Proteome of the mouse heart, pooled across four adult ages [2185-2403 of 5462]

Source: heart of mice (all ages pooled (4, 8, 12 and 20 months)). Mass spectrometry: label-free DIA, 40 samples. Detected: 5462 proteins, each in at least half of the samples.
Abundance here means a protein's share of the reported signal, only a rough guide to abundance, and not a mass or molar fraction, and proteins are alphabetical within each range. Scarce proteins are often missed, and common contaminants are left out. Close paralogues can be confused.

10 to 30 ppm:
Abhd16a (Phosphatidylserine lipase ABHD16A)
Actr1b (Beta-centractin)
Adamtsl5 (ADAMTS-like 5)
Ado (2-aminoethanethiol dioxygenase)
Adprh (ADP-ribosylhydrolase ARH1)
Agps (Alkyldihydroxyacetonephosphate synthase, peroxisomal)
Aimp2 (Aminoacyl tRNA synthase complex-interacting multifunctional protein 2)
Ank3 (Ankyrin-3)
Anpep (Aminopeptidase N)
Arcn1 (Coatomer subunit delta)
Arhgap1 (Rho GTPase-activating protein 1)
Arhgef7 (Rho guanine nucleotide exchange factor 7)
Arih1 (E3 ubiquitin-protein ligase ARIH1)
Atp2b1 (Plasma membrane calcium-transporting ATPase 1)
Azgp1 (Zinc-alpha-2-glycoprotein)
Bckdk (Branched-chain alpha-ketoacid dehydrogenase kinase)
Bud13 (BUD13 homolog)
C1qtnf9 (Complement C1q and tumor necrosis factor-related protein 9)
Cacnb2 (Voltage-dependent L-type calcium channel subunit beta-2)
Capn1 (Calpain-1 catalytic subunit)
Card19 (Caspase recruitment domain-containing protein 19)
Chchd1 (Small ribosomal subunit protein mS37)
Chp1 (Calcineurin B homologous protein 1)
Clasp1 (CLIP-associating protein 1)
Clint1 (Clathrin interactor 1)
Clptm1 (Putative lipid scramblase CLPTM1)
Clpx (ATP-dependent clpX-like chaperone, mitochondrial)
Coa5 (Cytochrome c oxidase assembly factor 5)
Coasy (Bifunctional coenzyme A synthase)
Coq4 (Ubiquinone biosynthesis protein COQ4 homolog, mitochondrial)
Cox19 (Cytochrome c oxidase assembly protein COX19)
Cpeb3 (Cytoplasmic polyadenylation element-binding protein 3)
Creld1 (Protein disulfide isomerase Creld1)
Csde1 (Cold shock domain-containing protein E1)
Csnk1a1 (Casein kinase I isoform alpha)
Ctsa (Lysosomal protective protein)
Ctsz (Cathepsin Z)
Cutc (Copper homeostasis protein cutC homolog)
D3Ertd751e (UPF0462 protein C4orf33 homolog)
Dap3 (Small ribosomal subunit protein mS29)
Dbnl (Drebrin-like protein)
Dcaf6 (DDB1- and CUL4-associated factor 6)
Dctn6 (Dynactin subunit 6)
Ddx46 (Probable ATP-dependent RNA helicase DDX46)
Dnajc28 (DnaJ homolog subfamily C member 28)
Dnlz (DNL-type zinc finger protein)
Dpp3 (Dipeptidyl peptidase 3)
Edf1 (Endothelial differentiation-related factor 1)
Eftud2 (116 kDa U5 small nuclear ribonucleoprotein component)
Eif3g (Eukaryotic translation initiation factor 3 subunit G)
Eif3i (Eukaryotic translation initiation factor 3 subunit I)
Enah (Protein enabled homolog)
Endod1 (Endonuclease domain-containing 1 protein)
Enoph1 (Enolase-phosphatase E1)
Enpp4 (Bis(5'-adenosyl)-triphosphatase enpp4)
Fam114a2 (Protein FAM114A2)
Fam234a (Protein FAM234A)
Fars2 (Phenylalanine--tRNA ligase, mitochondrial)
Farsa (Phenylalanine--tRNA ligase alpha subunit)
Fbl (rRNA 2'-O-methyltransferase fibrillarin)
Fetub (Fetuin-B)
Fhl3 (Four and a half LIM domains protein 3)
Fitm2 (Acyl-coenzyme A diphosphatase FITM2)
Fn3k (Fructosamine-3-kinase)
Fscn1 (Fascin)
Fubp3 (Far upstream element (FUSE)-binding protein 3)
Fyco1 (FYVE and coiled-coil domain-containing protein 1)
Glrx2 (Glutaredoxin-2, mitochondrial)
Gmfb (Glia maturation factor beta)
Gnaq (Guanine nucleotide-binding protein G(q) subunit alpha)
Gng2 (Guanine nucleotide-binding protein G(I)/G(S)/G(O) subunit gamma-2)
Grcc10 (Protein C10)
Gsk3b (Glycogen synthase kinase-3 beta)
Gstt1 (Glutathione S-transferase theta-1)
Gucy1b1 (Guanylate cyclase soluble subunit beta-1)
Guf1 (Translation factor Guf1, mitochondrial)
H2-K1 (H-2 class I histocompatibility antigen, K-B alpha chain)
Hdgfl3 (Hepatoma-derived growth factor-related protein 3)
Hnrnpdl (Heterogeneous nuclear ribonucleoprotein D-like)
Hnrnpul1 (Heterogeneous nuclear ribonucleoprotein U-like protein 1)
Hspa1b/Hspa1a (Heat shock 70 kDa protein 1B)
Icam2 (Intercellular adhesion molecule 2)
Igkv17-121 (Immunoglobulin kappa variable 17-127)
Iglv1 (Immunoglobulin lambda variable 1)
Ilf2 (Interleukin enhancer-binding factor 2)
Impa2 (Inositol monophosphatase 2)
Itih3 (Inter-alpha-trypsin inhibitor heavy chain H3)
Katnal1 (Katanin p60 ATPase-containing subunit A-like 1)
Kdm1a (Lysine-specific histone demethylase 1A)
Klhl40 (Kelch-like protein 40)
Lancl2 (LanC-like protein 2)
Ldah (Lipid droplet-associated hydrolase)
Lgals9 (Galectin-9)
Lima1 (LIM domain and actin-binding protein 1)
Lmo7 (LIM domain only 7)
Lrg1 (Leucine-rich HEV glycoprotein)
Lrrc39 (Leucine-rich repeat-containing protein 39)
Lrrc47 (Leucine-rich repeat-containing protein 47)
Lsm6 (U6 snRNA-associated Sm-like protein LSm6)
Luc7l2 (Putative RNA-binding protein Luc7-like 2)
M6pr (Cation-dependent mannose-6-phosphate receptor)
Man2c1 (Alpha-mannosidase 2C1)
Mesd (LRP chaperone MESD)
Mia3 (Transport and Golgi organization protein 1 homolog)
Mrc1 (Macrophage mannose receptor 1)
Mrpl10 (Large ribosomal subunit protein uL10m)
Mrpl30 (Large ribosomal subunit protein uL30m)
Mrpl34 (Large ribosomal subunit protein bL34m)
Mrpl47 (Large ribosomal subunit protein uL29m)
Mrpl54 (Large ribosomal subunit protein mL54)
Mrps14 (Small ribosomal subunit protein uS14m)
Mrps18a (Large ribosomal subunit protein mL66)
Mrps2 (Small ribosomal subunit protein uS2m)
Mrps6 (Small ribosomal subunit protein bS6m)
Mthfd1 (C-1-tetrahydrofolate synthase, cytoplasmic)
Mtif2 (Translation initiation factor IF-2, mitochondrial)
Myg1 (MYG1 exonuclease)
Myo18a (Unconventional myosin-XVIIIa)
Nagk (N-acetyl-D-glucosamine kinase)
Napg (Gamma-soluble NSF attachment protein)
Nck1 (SH2/SH3 adapter protein Nck1)
Ndrg1 (Protein NDRG1)
Ndufaf1 (Complex I intermediate-associated protein 30, mitochondrial)
Nenf (Neudesin)
Nif3l1 (NIF3-like protein 1)
Nlrp1b (NACHT, LRR and PYD domains-containing protein 1b allele 2)
Nptn (Neuroplastin)
Nrap (Nebulin-related-anchoring protein)
Nt5c2 (Cytosolic purine 5'-nucleotidase)
Oma1 (Metalloendopeptidase OMA1, mitochondrial)
Osbpl1a (Oxysterol-binding protein-related protein 1)
Ostf1 (Osteoclast-stimulating factor 1)
Oxa1l (Mitochondrial inner membrane protein OXA1L)
Pacs1 (Phosphofurin acidic cluster sorting protein 1)
Pals2 (Protein PALS2)
Papln (Papilin)
Pbxip1 (Pre-B-cell leukemia transcription factor-interacting protein 1)
Pdlim3 (PDZ and LIM domain protein 3)
Pdlim4 (PDZ and LIM domain protein 4)
Pdlim7 (PDZ and LIM domain protein 7)
Pfdn6 (Prefoldin subunit 6)
Pgm2 (Phosphopentomutase)
Phyh (Phytanoyl-CoA dioxygenase, peroxisomal)
Pigbos1 (Pigb opposite strand 1)
Plbd2 (Putative phospholipase B-like 2)
Plcd1 (1-phosphatidylinositol 4,5-bisphosphate phosphodiesterase delta-1)
Plpp3 (Phospholipid phosphatase 3)
Pltp (Phospholipid transfer protein)
Postn (Periostin)
Ppcs (Phosphopantothenate--cysteine ligase)
Ppp1r12c (Protein phosphatase 1 regulatory subunit 12C)
Prnp (Major prion protein)
Prodh (Proline dehydrogenase 1, mitochondrial)
Psmd5 (26S proteasome non-ATPase regulatory subunit 5)
Pter (N-acetyltaurine hydrolase)
Ptges3l (Putative protein PTGES3L)
Purb (Transcriptional regulator protein Pur-beta)
Pycard (Apoptosis-associated speck-like protein containing a CARD)
Rbm8a (RNA-binding protein 8A)
Rilp (Rab-interacting lysosomal protein)
Rnps1 (RNA-binding protein with serine-rich domain 1)
Rpa3 (Replication protein A 14 kDa subunit)
Rpia (Ribose-5-phosphate isomerase)
Rraga (Ras-related GTP-binding protein A)
S100a4 (Protein S100-A4)
Samhd1 (Deoxynucleoside triphosphate triphosphohydrolase SAMHD1)
Sars2 (Serine--tRNA ligase, mitochondrial)
Scamp3 (Secretory carrier-associated membrane protein 3)
Sco2 (Protein SCO2 homolog, mitochondrial)
Selenot (Thioredoxin reductase-like selenoprotein T)
Sephs1 (Selenide, water dikinase 1)
Septin4 (Septin-4)
Setd3 (Actin-histidine N-methyltransferase)
Sf3b6 (Splicing factor 3B subunit 6)
Slc30a9 (Proton-coupled zinc antiporter SLC30A9, mitochondrial)
Slc35a4 (Probable UDP-sugar transporter protein SLC35A4)
Smtn (Smoothelin)
Snrpa (U1 small nuclear ribonucleoprotein A)
Snrpc (U1 small nuclear ribonucleoprotein C)
Snrpf (Small nuclear ribonucleoprotein F)
Snx12 (Sorting nexin-12)
Sorbs3 (Vinexin)
Srp14 (Signal recognition particle 14 kDa protein)
Srp19 (Signal recognition particle 19 kDa protein)
Stat5b (Signal transducer and activator of transcription 5B)
Stk24 (Serine/threonine-protein kinase 24)
Tecrl (Trans-2,3-enoyl-CoA reductase-like)
Tfrc (Transferrin receptor protein 1)
Thbd (Thrombomodulin)
Thbs1 (Thrombospondin-1)
Tial1 (Nucleolysin TIAR)
Timm17a (Mitochondrial import inner membrane translocase subunit Tim17-A)
Tmed5 (Transmembrane emp24 domain-containing protein 5)
Tmed7 (Transmembrane p24-trafficking protein 7)
Tmem126b (Complex I assembly factor TMEM126B, mitochondrial)
Tmem186 (Transmembrane protein 186)
Tmem43 (Transmembrane protein 43)
Tnfaip8 (Tumor necrosis factor alpha-induced protein 8)
Tnpo1 (Transportin-1)
Trabd (TraB domain-containing protein)
Tsc22d1 (TSC22 domain family protein 1)
Tsg101 (Tumor susceptibility gene 101 protein)
Tsn (Translin)
Tspo (Translocator protein)
Ubxn4 (UBX domain-containing protein 4)
Uchl5 (Ubiquitin carboxyl-terminal hydrolase isozyme L5)
Ufc1 (Ubiquitin-fold modifier-conjugating enzyme 1)
Uqcc3 (Ubiquinol-cytochrome-c reductase complex assembly factor 3)
Urod (Uroporphyrinogen decarboxylase)
Vamp3 (Vesicle-associated membrane protein 3)
Vars1 (Valine--tRNA ligase)
Vbp1 (Prefoldin subunit 3)
Vcan (Versican core protein)
Vldlr (Very low-density lipoprotein receptor)
Vps13a (Intermembrane lipid transfer protein VPS13A)
Vwa1 (von Willebrand factor A domain-containing protein 1)
Vwf (von Willebrand factor)
Zmpste24 (CAAX prenyl protease 1 homolog)
Znf207 (BUB3-interacting and GLEBS motif-containing protein ZNF207)